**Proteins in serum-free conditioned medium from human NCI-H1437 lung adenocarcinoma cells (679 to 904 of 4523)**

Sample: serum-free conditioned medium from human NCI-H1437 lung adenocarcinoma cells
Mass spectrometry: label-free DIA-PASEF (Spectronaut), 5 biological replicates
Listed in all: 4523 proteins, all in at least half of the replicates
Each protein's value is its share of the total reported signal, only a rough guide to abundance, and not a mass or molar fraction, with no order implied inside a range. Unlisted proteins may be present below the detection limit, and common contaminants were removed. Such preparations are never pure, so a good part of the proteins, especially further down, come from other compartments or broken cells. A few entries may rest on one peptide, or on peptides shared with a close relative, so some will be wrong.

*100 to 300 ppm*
ABI1 [Q8IZP0]
ACAA2 [P42765]
ACAT1 [P24752]
ACAT2 [Q9BWD1]
ACTR3 [P61158]
ADAM8 [P78325]
ADAM9 [Q13443]
ADK [P55263]
ADSL [P30566]
ADSS2 [P30520]
ALDH9A1 [P49189]
ANP32E [Q9BTT0]
ARCN1 [P48444]
ARPC5 [O15511]
ATP5F1B [P06576]
ATRN [O75882]
B3GNT3 [Q9Y2A9]
BMP1 [P13497]
BTD [P43251]
BUB3 [O43684]
C1QBP [Q07021]
C4A [P0C0L4]
CA2 [P00918]
CBS [P35520]
CBX3 [Q13185]
CCDC168 [Q8NDH2]
CCT6A [P40227]
CD14 [P08571]
CDC42 [P60953]
CDH3 [P22223]
CEACAM6 [P40199]
CFL2 [Q9Y281]
CHID1 [Q9BWS9]
CIAPIN1 [Q6FI81]
CKMT1A [P12532]
CLIC4 [Q9Y696]
CLTB [P09497]
CNDP2 [Q96KP4]
CNN2 [Q99439]
COPZ1 [P61923]
CORO1B [Q9BR76]
COX16 [Q9P0S2]
COX5B [P10606]
CRABP2 [P29373]
CRKL [P46109]
DARS1 [P14868]
DCXR [Q7Z4W1]
DDX1 [Q92499]
DHX15 [O43143]
DLD [P09622]
DNAJC8 [O75937]
DSC2 [Q02487]
DYNC1H1 [Q14204]
DYNC1I2 [Q13409]
ECHS1 [P30084]
EDF1 [O60869]
EDN1 [P05305]
EIF1B/EIF1 [O60739]
EIF3B [P55884]
EIF3F [O00303]
EIF3G [O75821]
EIF4E [P06730]
ENSA [O43768]
EPDR1 [Q9UM22]
EPHB3 [P54753]
ERO1A [Q96HE7]
ETF1 [P62495]
F10 [P00742]
FBP1 [P09467]
FCGBP [Q9Y6R7]
FKBP10 [Q96AY3]
FTH1 [P02794]
FUCA1 [P04066]
GAL [P22466]
GALM [Q96C23]
GALNS [P34059]
GCNT3 [O95395]
GLA [P06280]
GLOD4 [Q9HC38]
GLRX [P35754]
GLRX3 [O76003]
GMFG [O60234]
GMPS [P49915]
GNAI3 [P08754]
GNB2 [P62879]
GNPDA1 [P46926]
GOLM2 [Q6P4E1]
GPRC5A [Q8NFJ5]
GRB2 [P62993]
GSTM3 [P21266]
GSTP1 [P09211]
H3-7 [Q5TEC6]
HDLBP [Q00341]
HEBP2 [Q9Y5Z4]
HK1 [P19367]
HMBS [P08397]
HMGCS1 [Q01581]
HNRNPA3 [P51991]
HPRT1 [P00492]
HSPA13 [P48723]
HSPA9 [P38646]
IGSF8 [Q969P0]
IMPDH1 [P20839]
INHBB [P09529]
IPO7 [O95373]
ITGB1 [P05556]
JPT1 [Q9UK76]
LMNB2 [Q03252]
LRG1 [P02750]
MAGOHB [Q96A72]
MANF [P55145]
MAP4 [P27816]
MAPK1 [P28482]
MARCKS [P29966]
MB [P02144]
MBTPS1 [Q14703]
MCTS1 [Q9ULC4]
MINPP1 [Q9UNW1]
MYL12B/MYL12A [O14950]
NANS [Q9NR45]
NAP1L1 [P55209]
NENF [Q9UMX5]
NIBAN2 [Q96TA1]
NIF3L1 [Q9GZT8]
NOP56 [O00567]
NOTCH3 [Q9UM47]
NQO2 [P16083]
NUCKS1 [Q9H1E3]
NUDCD1 [Q96RS6]
OGDH [Q02218]
PAFAH1B1 [P43034]
PCMT1 [P22061]
PCNP [Q8WW12]
PCOLCE2 [Q9UKZ9]
PGM1 [P36871]
PGM2 [Q96G03]
PITPNB [P48739]
PLBD2 [Q8NHP8]
PLXNB2 [O15031]
PODXL2 [Q9NZ53]
PPP2CA [P67775]
PPP3CA [Q08209]
PRMT5 [O14744]
PRPF19 [Q9UMS4]
PRR15 [Q8IV56]
PSMC3 [P17980]
PSMD12 [O00232]
PSMD13 [Q9UNM6]
PSMD3 [O43242]
PSME1 [Q06323]
PTGES [O14684]
PTMA [P06454]
PTPRM [P28827]
PUF60 [Q9UHX1]
PVR [P15151]
RAB1B [Q9H0U4]
RAB6B [Q9NRW1]
RAD23A [P54725]
RBBP4 [Q09028]
RBM8A [Q9Y5S9]
RCN2 [Q14257]
RHOA [P61586]
RNH1 [P13489]
RPL10 [P27635]
RPL13 [P26373]
RPL14 [P50914]
RPL15 [P61313]
RPL27 [P61353]
RPL30 [P62888]
RPL36 [Q9Y3U8]
RPL7A [P62424]
RPL8 [P62917]
RPS10 [P46783]
RPS19 [P39019]
RPS26 [P62854]
RPS7 [P62081]
RSF1 [Q96T23]
S100A10 [P60903]
SARS1 [P49591]
SELENBP1 [Q13228]
SEMA3B [Q13214]
SEMA3E [O15041]
SEPHS1 [P49903]
SERPINB1 [P30740]
SERPINH1 [P50454]
SF3B3 [Q15393]
SGTA [O43765]
SHMT2 [P34897]
SIL1 [Q9H173]
SKP1 [P63208]
SLC1A5 [Q15758]
SLC38A10 [Q9HBR0]
SNRNP70 [P08621]
SNRPB [P14678]
SNRPD2 [P62316]
SNX27 [Q96L92]
SPATA31F1 [Q6ZU69]
ST3GAL1 [Q11201]
ST3GAL4 [Q11206]
STC1 [P52823]
STRAP [Q9Y3F4]
SULT1A3/SULT1A4 [P0DMM9]
SYNGR2 [O43760]
TACSTD2 [P09758]
TFG [Q92734]
TGFB2 [P61812]
TMEM132A [Q24JP5]
TOR1B [O14657]
TRAP1 [Q12931]
TRIM28 [Q13263]
TRIOBP [Q9H2D6]
TUBA1C [Q9BQE3]
TUFM [P49411]
UFM1 [P61960]
ULBP2 [Q9BZM5]
UQCC3 [Q6UW78]
USP5 [P45974]
VAPA [Q9P0L0]
VAT1 [Q99536]
VPS26A [O75436]
VPS35 [Q96QK1]
VTA1 [Q9NP79]
YAP1 [P46937]
YARS1 [P54577]
ZNRD2 [O60232]
ZYX [Q15942]